**PA1660 – Type VI secretion system baseplate subunit TssF in Pseudomonas aeruginosa**

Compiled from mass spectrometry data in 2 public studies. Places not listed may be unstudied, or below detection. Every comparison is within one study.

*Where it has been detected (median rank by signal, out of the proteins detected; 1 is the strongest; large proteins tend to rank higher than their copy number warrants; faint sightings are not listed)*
* cultured cells (Pseudomonas aeruginosa with Pseudomonas phage WCHPA-P1): no. 2000 of 3400 (1 study)

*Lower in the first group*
* oxaborole-resistant mutant 5 vs wild type [Pseudomonas aeruginosa cultured in LB medium to early stationary phase]: 3.3x (n=4)
* oxaborole-resistant mutant 7 vs wild type [Pseudomonas aeruginosa cultured in LB medium to early stationary phase]: 3.2x (n=4)
* oxaborole-resistant mutant 10 vs wild type [Pseudomonas aeruginosa cultured in LB medium to early stationary phase]: 2.2x (n=4)
* oxaborole-resistant mutant 11 vs wild type [Pseudomonas aeruginosa cultured in LB medium to early stationary phase]: 5.8x (n=4)